# Mus musculus Cadherin-like and PC-esterase domain containing 1 (Cped1) [B2RX70]

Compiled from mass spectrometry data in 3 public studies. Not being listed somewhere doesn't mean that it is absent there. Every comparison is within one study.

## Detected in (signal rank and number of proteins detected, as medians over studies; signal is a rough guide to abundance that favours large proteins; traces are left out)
thoracic aorta — rank 4000 of 7900 (1 study)

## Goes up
gastrocnemius muscle of adult male mice; muscle-specific Taz knockout vs wild type, both on high-fat control diet: 1.6× (n=5)
gastrocnemius muscle of adult male mice; muscle-specific Taz knockout vs wild type, both on high-fat diet with fish oil: 4.3× (n=4)

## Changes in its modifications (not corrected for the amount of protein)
S561 phosphorylation (B2RX70): mouse 3T3-L1 adipocytes differentiated in culture; chronic insulin vs untreated, both insulin-stimulated: 2.2× lower (n=4)
S561 phosphorylation (B2RX70): mouse 3T3-L1 adipocytes differentiated in culture; dexamethasone vs untreated, both insulin-stimulated: 4.3× lower (n=4)
S561 phosphorylation (B2RX70): mouse 3T3-L1 adipocytes differentiated in culture; TNF vs untreated, both insulin-stimulated: 1.9× lower (n=4)
S561 phosphorylation (B2RX70): mouse 3T3-L1 adipocytes differentiated in culture; dexamethasone vs untreated, both unstimulated: 5.4× lower (n=4)
S561 phosphorylation (B2RX70): mouse 3T3-L1 adipocytes differentiated in culture; TNF vs untreated, both unstimulated: 2.4× lower (n=4)